**Gss2, Glutathione synthetase, Drosophila melanogaster [Q86B44]**

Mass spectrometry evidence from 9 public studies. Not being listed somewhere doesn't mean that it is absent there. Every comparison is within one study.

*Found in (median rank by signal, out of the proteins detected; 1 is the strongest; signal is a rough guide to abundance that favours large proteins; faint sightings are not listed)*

- larva — no. 630 of 5100 (2 studies, 390 to 870)
- head — no. 880 of 5100 (2 studies, 840 to 920)
- midgut — no. 480 of 1400 (2 studies, 300 to 670)
- prepupa — no. 1500 of 6900 (1 study)
- flight muscle — no. 1100 of 2200 (1 study)

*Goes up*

- P. entomophila infection (16 h) vs uninfected [dissected guts of adult female Drosophila melanogaster]: 1.6x (n=5)

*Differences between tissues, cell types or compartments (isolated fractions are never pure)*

- jump muscle vs flight muscle [Drosophila melanogaster]: 1.4x lower (n=2)